TOG domain-containing protein (gcn-1), Caenorhabditis elegans [B3CJ34]

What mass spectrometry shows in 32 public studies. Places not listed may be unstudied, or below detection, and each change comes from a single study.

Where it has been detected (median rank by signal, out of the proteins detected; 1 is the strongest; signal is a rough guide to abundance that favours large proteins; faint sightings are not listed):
• young adult | no. 130 of 3000 (4 studies, 33 to 310)
• whole animal | no. 190 of 4700 (4 studies, 160 to 220)
• larva | no. 200 of 3300 (1 study)
• gonad | no. 180 of 2500 (1 study)
• embryo | no. 220 of 1900 (1 study)
• dauer larva | no. 320 of 3100 (1 study)
• L4 larva | no. 330 of 1700 (1 study)
• intestine | no. 410 of 2100 (1 study)
• adult worm | no. 460 of 2100 (1 study)
• whole organism | no. 680 of 4100 (6 studies, 280 to 1100)
• whole body | no. 640 of 3300 (8 studies, middle half 380 to 680)
• germline | no. 340 of 720 (1 study)
• whole worm | no. 800 of 1400 (1 study)

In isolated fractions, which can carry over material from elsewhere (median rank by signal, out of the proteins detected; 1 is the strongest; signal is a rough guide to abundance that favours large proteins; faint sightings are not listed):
• whole animal, insoluble fraction | no. 120 of 3900 (1 study)
• whole-animal lysate, insoluble fraction | no. 230 of 2700 (1 study)
• whole animal, polysomes | no. 280 of 2900 (1 study)
• whole-animal lysate, soluble fraction | no. 850 of 4000 (1 study)

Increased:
• L3 larvae (exiting dauer) vs dauer larvae — whole daf-2(e1370) mutant Caenorhabditis elegans larvae — 2× (n=3)
• rpn-6 RNAi vs empty vector RNAi — whole day 5 adult Caenorhabditis elegans worms — 1.9× (n=3)

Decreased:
• adult day 5 vs adult day 1 — single whole adult Caenorhabditis elegans worms — 1.7× (n=11)
• UV-B (60 mJ/cm2, 6 h) vs mock treatment — whole L1 larvae of Caenorhabditis elegans (wild type N2) — 2.1× (n=5)
• UV-B (60 mJ/cm2, 6 h) vs mock treatment — whole L1 larvae of Caenorhabditis elegans lin-52(n771) mutants — 2× (n=5)
• added Sip1 vs no added chaperone — soluble fraction of lysate from non-synchronized hsp-17 deletion Caenorhabditis elegans heated at 37 °C — 3.2× (n=4)
• added Sip1 vs no added chaperone — insoluble fraction of lysate from non-synchronized hsp-17 deletion Caenorhabditis elegans heated at 37 °C — 1.6× (n=4)
• day 5 vs day 1 of adulthood, wild type — whole adult C. elegans worms — 1.6× (n=4)
• daf-2(e1370) vs wild type, both at day 15 of adulthood — whole adult C. elegans worms — 2.1× (n=4)

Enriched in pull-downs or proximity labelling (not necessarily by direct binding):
• anti-Lys48-linked polyubiquitin IP vs anti-FLAG control IP — immunoprecipitates from wild-type Caenorhabditis elegans at day 5 of adulthood — 5.8× (n=3)
• GCN-1 pull-down vs N2 control — GFP-Trap pull-downs from Caenorhabditis elegans — 5300× (n=3)

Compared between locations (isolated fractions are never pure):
• gonad vs intestine, single-worm tissue — Caenorhabditis elegans — 2.3× higher (n=6)
• gonad vs intestine, tissue pooled from five worms — Caenorhabditis elegans — 1.6× higher (n=4)
• gonad vs intestine — Caenorhabditis elegans — 3.6× higher (n=3)